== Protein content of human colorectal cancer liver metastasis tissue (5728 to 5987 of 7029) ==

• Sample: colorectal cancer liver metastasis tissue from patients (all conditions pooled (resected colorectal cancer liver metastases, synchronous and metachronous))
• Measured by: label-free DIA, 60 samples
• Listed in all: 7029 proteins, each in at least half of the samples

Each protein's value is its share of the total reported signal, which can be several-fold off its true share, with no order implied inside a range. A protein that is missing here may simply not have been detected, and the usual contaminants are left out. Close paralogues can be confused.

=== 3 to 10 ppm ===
gene_name,protein_name
ABCC2,ATP-binding cassette sub-family C member 2
AFG2B,ATPase family gene 2 protein homolog B
AIG1,Androgen-induced gene 1 protein
AK6,Adenylate kinase isoenzyme 6
ALKBH5,RNA demethylase ALKBH5
ANAPC2,Anaphase-promoting complex subunit 2
ANAPC7,Anaphase-promoting complex subunit 7
ANKMY2,Ankyrin repeat and MYND domain-containing protein 2
ANKRD13A,Ankyrin repeat domain-containing protein 13A
APLP2,Amyloid beta precursor like protein 2
APOL3,Apolipoprotein L3
APTX,Aprataxin
ARFGEF3,Brefeldin A-inhibited guanine nucleotide-exchange protein 3
ARID5B,AT-rich interactive domain-containing protein 5B
ASPDH,Aspartate dehydrogenase domain-containing protein
ATG13,Autophagy-related protein 13
B4GALT4,"Beta-1,4-galactosyltransferase 4"
BAZ2A,Bromodomain adjacent to zinc finger domain protein 2A
BLOC1S2,Biogenesis of lysosome-related organelles complex 1 subunit 2
BMP1,Bone morphogenetic protein 1
BORCS6,BLOC-1-related complex subunit 6
BPTF,Nucleosome-remodeling factor subunit BPTF
C19orf12,Protein C19orf12
C2orf72,Uncharacterized protein C2orf72
CA13,Carbonic anhydrase 13
CALCOCO1,Calcium-binding and coiled-coil domain-containing protein 1
CARD19,Caspase recruitment domain-containing protein 19
CCDC134,Coiled-coil domain-containing protein 134
CCDC43,Coiled-coil domain-containing protein 43
CCDC88A,Girdin
CCNH,Cyclin-H
CD34,Hematopoietic progenitor cell antigen CD34
CDH3,Cadherin-3
CDX2/CDX4/CDX1,Homeobox protein CDX-2
CFAP298,Cilia- and flagella-associated protein 298
CHRAC1,Chromatin accessibility complex protein 1
CLCN3,H(+)/Cl(-) exchange transporter 3
CLDND1,Claudin domain-containing protein 1
CLEC4M,C-type lectin domain family 4 member M
CMSS1,Protein CMSS1
CMTM4,CKLF-like MARVEL transmembrane domain-containing protein 4
COIL,Coilin
CRYBG2,Beta/gamma crystallin domain-containing protein 2
CTDSP1,Carboxy-terminal domain RNA polymerase II polypeptide A small phosphatase 1
CTIF,CBP80/20-dependent translation initiation factor
CTU2,Cytoplasmic tRNA 2-thiolation protein 2
CWC22,Pre-mRNA-splicing factor CWC22 homolog
CYP2J2,Cytochrome P450 2J2
DDX31,ATP-dependent DNA helicase DDX31
DDX55,ATP-dependent RNA helicase DDX55
DENND1C,DENN domain-containing protein 1C
DICER1,Endoribonuclease Dicer
DIPK2A,Divergent protein kinase domain 2A
DMAC2,Distal membrane-arm assembly complex protein 2
DNAJC15,DnaJ homolog subfamily C member 15
DPCD,Protein DPCD
E2F4,Transcription factor E2F4
ELF3,ETS-related transcription factor Elf-3
EPHA2,Ephrin type-A receptor 2
EVA1A,Protein eva-1 homolog A
F13B,Coagulation factor XIII B chain
FCF1,rRNA-processing protein FCF1 homolog
FCHSD1,F-BAR and double SH3 domains protein 1
FMNL3,Formin-like protein 3
FPR1,fMet-Leu-Phe receptor
GABPB1,GA-binding protein subunit beta-1
GBP4,Guanylate-binding protein 4
GCC1,GRIP and coiled-coil domain-containing protein 1
GDAP2,Ganglioside-induced differentiation-associated protein 2
GLMN,Glomulin
GNL3L,Guanine nucleotide-binding protein-like 3-like protein
GNPTG,N-acetylglucosamine-1-phosphotransferase subunit gamma
GPCPD1,Glycerophosphocholine phosphodiesterase GPCPD1
GRTP1,Growth hormone-regulated TBC protein 1
GTF2A2,Transcription initiation factor IIA subunit 2
GTF2H2/GTF2H2C,General transcription factor IIH subunit 2
GYG2,Glycogenin-2
HEXIM1,Protein HEXIM1
HGSNAT,Heparan-alpha-glucosaminide N-acetyltransferase
HIRA,Protein HIRA
HMG20A,High mobility group protein 20A
HSD3B7,3 beta-hydroxysteroid dehydrogenase type 7
IFNGR1,Interferon gamma receptor 1
IGFBP6,Insulin-like growth factor-binding protein 6
IGHV1-8,Immunoglobulin heavy variable 1-8
IGHV2-26,Immunoglobulin heavy variable 2-26
INPP4A,Inositol polyphosphate-4-phosphatase type I A
INPP5K,Inositol polyphosphate 5-phosphatase K
INTS2,Integrator complex subunit 2
INTS8,Integrator complex subunit 8
IRAG1,"Inositol 1,4,5-triphosphate receptor associated 1"
ISG20,Interferon-stimulated gene 20 kDa protein
ITPRIP,"Inositol 1,4,5-trisphosphate receptor-interacting protein"
JMY,Junction-mediating and -regulatory protein
JUNB,Transcription factor JunB
KALRN,Kalirin
KCNN4,Intermediate conductance calcium-activated potassium channel protein 4
KDELR3,ER lumen protein-retaining receptor 3
KHNYN,Protein KHNYN
KIN,DNA/RNA-binding protein KIN17
KLHDC4,Kelch domain-containing protein 4
KRI1,Protein KRI1 homolog
LIG4,DNA ligase 4
LPIN2,Phosphatidate phosphatase LPIN2
LRIG3/LRIG1,Leucine-rich repeats and immunoglobulin-like domains protein 3
LRMDA,Leucine-rich melanocyte differentiation-associated protein
MAN2A2,Alpha-mannosidase 2x
MAP2,Microtubule-associated protein 2
MBLAC2,Acyl-coenzyme A thioesterase MBLAC2
MCFD2,Multiple coagulation factor deficiency protein 2
MED14,Mediator of RNA polymerase II transcription subunit 14
METTL2B/METTL2A,tRNA N(3)-cytidine methyltransferase METTL2B
METTL9,Protein-L-histidine N-pros-methyltransferase
MFSD6,Major facilitator superfamily domain-containing protein 6
MGAT4B,"Alpha-1,3-mannosyl-glycoprotein 4-beta-N-acetylglucosaminyltransferase B"
MID1,E3 ubiquitin-protein ligase Midline-1
MIEF1,Mitochondrial dynamics protein MIEF1
MINDY1/MINDY2,Ubiquitin carboxyl-terminal hydrolase MINDY-1
MITD1,MIT domain-containing protein 1
MKRN2,E3 ubiquitin-protein ligase makorin-2
MORF4L1,Mortality factor 4-like protein 1
MPHOSPH10,U3 small nucleolar ribonucleoprotein protein MPP10
MRPL32,Large ribosomal subunit protein bL32m
MRPL57,Large ribosomal subunit protein mL63
MTG1,Mitochondrial ribosome-associated GTPase 1
MTG2,Mitochondrial ribosome-associated GTPase 2
MTMR9,Myotubularin-related protein 9
MTX3,Metaxin-3
MYH16,Putative uncharacterized protein MYH16
NAA30,N-alpha-acetyltransferase 30
NAALADL2,Inactive N-acetylated-alpha-linked acidic dipeptidase-like protein 2
NCAPG,Condensin complex subunit 3
NCAPH,Condensin complex subunit 2
NCOR2,Nuclear receptor corepressor 2
NDUFAF1,"Complex I intermediate-associated protein 30, mitochondrial"
NFIX,Nuclear factor 1 X-type
NFKBIB,NF-kappa-B inhibitor beta
NHSL3,NHS-like protein 3
NOB1,RNA-binding protein NOB1
NOS3,Nitric oxide synthase 3
NPNT,Nephronectin
NR2F1/NR2F2,COUP transcription factor 1
NRBF2,Nuclear receptor-binding factor 2
NUDT8,Mitochondrial coenzyme A diphosphatase NUDT8
NXT2/NXT1,NTF2-related export protein 2
OGFOD3,2-oxoglutarate and iron-dependent oxygenase domain-containing protein 3
ORC5,Origin recognition complex subunit 5
OTUD7B,OTU domain-containing protein 7B
P3H4,Endoplasmic reticulum protein SC65
PDZD8,PDZ domain-containing protein 8
PDZK1IP1,PDZK1-interacting protein 1
PERP,p53 apoptosis effector related to PMP-22
PEX19,Peroxisomal biogenesis factor 19
PGPEP1,Pyroglutamyl-peptidase 1
PIBF1,Progesterone-induced-blocking factor 1
PICK1,PRKCA-binding protein
PIK3C2B,Phosphatidylinositol 4-phosphate 3-kinase C2 domain-containing subunit beta
PIKFYVE,1-phosphatidylinositol 3-phosphate 5-kinase
PIP4P2,"Type 2 phosphatidylinositol 4,5-bisphosphate 4-phosphatase"
PISD,"Phosphatidylserine decarboxylase proenzyme, mitochondrial"
PLD1,Phospholipase D1
PLPP6,Polyisoprenoid diphosphate/phosphate phosphohydrolase PLPP6
PLXNB1,Plexin-B1
PLXND1,Plexin-D1
POLD3,DNA polymerase delta subunit 3
POLG2,DNA polymerase subunit gamma-2
PPP1R12B,Protein phosphatase 1 regulatory subunit 12B
PPTC7,Protein phosphatase PTC7 homolog
PRKCZ,Protein kinase C zeta type
PROC,Vitamin K-dependent protein C
PROZ,Vitamin K-dependent protein Z
PSTPIP1,Proline-serine-threonine phosphatase-interacting protein 1
PTCD1,"Pentatricopeptide repeat-containing protein 1, mitochondrial"
RAB17,Ras-related protein Rab-17
RABGAP1L,Rab GTPase-activating protein 1-like
RAD1,Cell cycle checkpoint protein RAD1
RASIP1,Ras-interacting protein 1
RIN1,Ras and Rab interactor 1
RIN3,Ras and Rab interactor 3
RIPK3,Receptor-interacting serine/threonine-protein kinase 3
RIPOR1,Rho family-interacting cell polarization regulator 1
RNF128,E3 ubiquitin-protein ligase RNF128
RNF13,E3 ubiquitin-protein ligase RNF13
RNF214,RING finger protein 214
RPF1,Ribosome production factor 1
RPS19BP1,Active regulator of SIRT1
RPS6KB2/RPS6KB1,Ribosomal protein S6 kinase beta-2
RPUSD2,Pseudouridylate synthase RPUSD2
RRP15,RRP15-like protein
RTN2,Reticulon-2
RUFY2,RUN and FYVE domain-containing protein 2
SBF2,Myotubularin-related protein 13
SCAF1,"Splicing factor, arginine/serine-rich 19"
SCARF2,Scavenger receptor class F member 2
SEMA3C,Semaphorin-3C
SGK3,Serine/threonine-protein kinase Sgk3
SGTB,Small glutamine-rich tetratricopeptide repeat-containing protein beta
SIGLEC9,Sialic acid-binding Ig-like lectin 9
SLC25A26,Mitochondrial S-adenosylmethionine carrier protein
SLC35B1,Solute carrier family 35 member B1
SLC35E1,Solute carrier family 35 member E1
SLC46A3,Lysosomal proton-coupled steroid conjugate and bile acid symporter SLC46A3
SLC4A2,Anion exchange protein 2
SLC52A2/SLC52A1,"Solute carrier family 52, riboflavin transporter, member 2"
SLCO2B1,Solute carrier organic anion transporter family member 2B1
SMC6,Structural maintenance of chromosomes protein 6
SMG9,Nonsense-mediated mRNA decay factor SMG9
SMPD1,Sphingomyelin phosphodiesterase
SNIP1,Smad nuclear-interacting protein 1
SP1,Transcription factor Sp1
SP3,Transcription factor Sp3
SPECC1,Cytospin-B
SPG11,Spatacsin
SRGAP1/SRGAP2,SLIT-ROBO Rho GTPase-activating protein 1
SSC5D,Soluble scavenger receptor cysteine-rich domain-containing protein SSC5D
STK3,Serine/threonine-protein kinase 3
SUMO3,Small ubiquitin-related modifier 3
SUPT4H1,Transcription elongation factor SPT4
SYNE3,Nesprin-3
SYNM,Synemin
TAGLN3,Transgelin-3
TAOK1,Serine/threonine-protein kinase TAO1
TBC1D1,TBC1 domain family member 1
TCF20,Transcription factor 20
TDP1,Tyrosyl-DNA phosphodiesterase 1
TDRD7,Tudor domain-containing protein 7
TESC,Calcineurin B homologous protein 3
THBS3,Thrombospondin-3
TIMM10,Mitochondrial import inner membrane translocase subunit Tim10
TMEM135,Transmembrane protein 135
TMEM223,Transmembrane protein 223
TMEM38B,Trimeric intracellular cation channel type B
TMEM51,Transmembrane protein 51
TMF1,TATA element modulatory factor
TMPPE,Transmembrane protein with metallophosphoesterase domain
TOX4,TOX high mobility group box family member 4
TPRN,Taperin
TRAPPC13,Trafficking protein particle complex subunit 13
TRIM4,E3 ubiquitin-protein ligase TRIM4
TTC27,Tetratricopeptide repeat protein 27
TTC4,Tetratricopeptide repeat protein 4
TTC5,Tetratricopeptide repeat protein 5
TUFT1,Tuftelin
TXLNG,Gamma-taxilin
TXNDC15,Thioredoxin domain-containing protein 15
UBAP2,Ubiquitin-associated protein 2
UBE2F,NEDD8-conjugating enzyme UBE2F
UCKL1,Uridine-cytidine kinase-like 1
USP3,Ubiquitin carboxyl-terminal hydrolase 3
USP32,Ubiquitin carboxyl-terminal hydrolase 32
USP48,Ubiquitin carboxyl-terminal hydrolase 48
VPS37A,Vacuolar protein sorting-associated protein 37A
VSIG4,V-set and immunoglobulin domain-containing protein 4
WDR45B,WD repeat domain phosphoinositide-interacting protein 3
YIPF1,Protein YIPF1
ZC3H7B,Zinc finger CCCH domain-containing protein 7B
ZFC3H1,Zinc finger C3H1 domain-containing protein
ZFP36L1,mRNA decay activator protein ZFP36L1
ZGPAT,Zinc finger CCCH-type with G patch domain-containing protein
ZMYM2,Zinc finger MYM-type protein 2